**SERPINB8 (Serpin family B member 8) in Equus caballus**

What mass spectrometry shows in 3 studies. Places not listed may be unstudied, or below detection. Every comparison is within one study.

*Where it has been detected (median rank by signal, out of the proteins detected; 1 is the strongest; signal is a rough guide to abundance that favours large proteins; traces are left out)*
myofibroblasts	no. 510 of 3200 (1 study)
common digital extensor tendon	no. 1200 of 3800 (1 study)
superficial digital flexor tendon	no. 1400 of 4600 (1 study)
deep digital flexor tendon	no. 1600 of 3900 (1 study)
articular cartilage	no. 1700 of 3000 (1 study)